# PER33 Peroxidase 33 in Arabidopsis thaliana [P24101]

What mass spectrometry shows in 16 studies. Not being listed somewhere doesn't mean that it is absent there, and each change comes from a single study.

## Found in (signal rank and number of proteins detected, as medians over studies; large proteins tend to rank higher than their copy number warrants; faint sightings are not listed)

• seedling  rank 1300 of 4500 (8 studies, middle half 1000 to 2000)
• whole plant  rank 2000 of 6500 (3 studies, 1800 to 3000)
• shoot  rank 1800 of 4700 (2 studies, 1600 to 2000)
• seedling (Arabidopsis thaliana with Actinacidiphila cocklensis)  rank 1300 of 2400 (1 study)
• seedling (Arabidopsis thaliana with Actinacidiphila bryophytorum)  rank 1300 of 2400 (1 study)

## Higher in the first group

• cold acclimation vs non-acclimated — apoplastic cell wall-associated proteins extracted with CaCl2 from rosettes of Arabidopsis thaliana accession Col-0 — 1.9x (n=4)
• 90 min twilight vs 0 min twilight in wild type — rosettes of Arabidopsis thaliana Col-0 plants grown in 12 h light/12 h dark — 2.1x (n=4)
• snap33-1 mutant vs wild type — 12-day-old Arabidopsis thaliana seedlings — 4.2x (n=3)

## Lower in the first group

• lhy cca1 mutant vs wild type, both at 15 min twilight — rosettes of Arabidopsis thaliana Col-0 plants grown in 12 h light/12 h dark — 4.4x (n=4)
• var1-1 mutant vs wild type, under cold stress at 12 °C — whole Arabidopsis thaliana plants — 5.1x (n=3)
• nitrogen starvation vs control with nitrogen — Arabidopsis thaliana Col-0 plants — 1.5x (n=4)
• nitrogen starvation vs control with nitrogen, in atg5 knockout — Arabidopsis thaliana plants — 2.5x (n=4)
• nitrogen starvation vs control with nitrogen, in atg7 knockout — Arabidopsis thaliana plants — 1.9x (n=4)
• nitrogen starvation vs control with nitrogen, in atg8 nine-gene mutant — Arabidopsis thaliana plants — 2.5x (n=4)